**At3g13860 Chaperonin CPN60-like 2, mitochondrial, Arabidopsis thaliana**

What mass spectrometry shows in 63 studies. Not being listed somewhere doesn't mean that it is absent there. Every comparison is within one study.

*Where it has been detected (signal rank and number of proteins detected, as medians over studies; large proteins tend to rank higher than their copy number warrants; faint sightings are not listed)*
- cell suspension culture | #260 of 4800 (1 study)
- embryo | #270 of 1900 (1 study)
- cultured cells | #410 of 3500 (3 studies, 220 to 630)
- root | #700 of 5700 (6 studies, 340 to 1200)
- leaf epidermis | #770 of 3700 (1 study)
- leaf epidermis (Arabidopsis thaliana with Fusarium graminearum) | #780 of 3600 (1 study)
- whole plant | #1000 of 4600 (5 studies, 220 to 3900)
- leaf | #800 of 3000 (9 studies, middle half 690 to 1200)
- mature pollen | #910 of 3700 (1 study)
- shoot | #1100 of 4400 (5 studies, 370 to 1900)
- seedling | #1100 of 4000 (19 studies, middle half 910 to 1400)
- seed | #1700 of 7800 (1 study)
- leaf trichomes | #640 of 940 (1 study)
- rosette | #1600 of 3800 (3 studies, 1300 to 2300)
- seedling (Arabidopsis thaliana with Actinacidiphila bryophytorum) | #1300 of 2400 (1 study)
- seedling (Arabidopsis thaliana with Actinacidiphila cocklensis) | #1300 of 2400 (1 study)
- dry seed | #1700 of 2800 (1 study)

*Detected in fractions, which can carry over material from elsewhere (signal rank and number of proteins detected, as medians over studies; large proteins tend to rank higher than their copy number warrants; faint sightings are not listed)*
- leaf, ammonium sulfate fraction | #390 of 1300 (1 study)
- cell suspension culture, soluble fraction | #940 of 6000 (1 study)
- hypocotyl, cytosol | #660 of 2900 (1 study)
- chloroplasts | #820 of 3700 (1 study)

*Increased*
- roots of Arabidopsis thaliana seedlings | G. diazotrophicus PAL5 volatiles (21 days) vs no volatiles | 1.7x (n=3)
- seeds of Arabidopsis thaliana accession Cvi-0 | imbibed (48 h) vs after-ripened seeds, monosomal fraction | 1.7x (n=3)

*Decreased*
- leaves of hydroponically grown Arabidopsis thaliana plants carrying dexamethasone-inducible Agrobacterium ipt (DEX:IPT) | cold (5 °C, 7 days) at low light vs 20 °C at standard light, both with dexamethasone | 8.8x
- leaves of hydroponically grown Arabidopsis thaliana plants carrying dexamethasone-inducible Agrobacterium ipt (DEX:IPT) | cold (5 °C, 7 days) in the dark vs 20 °C at standard light, both with dexamethasone | 4.4x
- seeds of Arabidopsis thaliana Col-0 | 72 h vs 48 h after imbibition | 2x (n=3)

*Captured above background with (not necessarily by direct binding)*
- mitochondria from flower buds of Arabidopsis thaliana expressing the IMTACT construct | IMTACT affinity-purified vs crude mitochondrial fraction, flower buds | 1.9x (n=4)
- streptavidin pull-downs of mitochondria from Arabidopsis thaliana root cell cultures | MTF BirA mitochondrial pull-down vs wild-type control pull-down | 2.6x (n=3)
- mRACE affinity purifications from Arabidopsis thaliana root cultures | mRACE pull-down of MTF-labelled mitochondria vs wild-type negative control, root cultures | 2.2x (n=3)
- mRACE affinity purifications from seedlings of Arabidopsis thaliana | mRACE pull-down of MTF-labelled mitochondria vs wild-type negative control, seedlings | 2.3x (n=4)
- streptavidin pull-downs of biotinylated proteins from Arabidopsis thaliana seedlings | Turbo-FMT pull-down vs Turbo-YFP pull-down | quantified only in Turbo-FMT (n=3)
- streptavidin pull-downs from 7-day-old Arabidopsis thaliana seedlings expressing TurboID-Venus-ROP6 vs streptavidin pull-downs from 7-day-old Arabidopsis thaliana seedlings expressing TurboID-YFP | TurboID-ROP6 pull-down vs TurboID-YFP alone, both mock-treated | quantified only in ROP6 mock (n=3)
- streptavidin pull-downs from 7-day-old Arabidopsis thaliana seedlings expressing TurboID-Venus-ROP6 vs streptavidin pull-downs from 7-day-old Arabidopsis thaliana seedlings expressing TurboID-YFP | TurboID-ROP6 pull-down vs TurboID-YFP alone, both IAA-treated | quantified only in ROP6 IAA (n=3)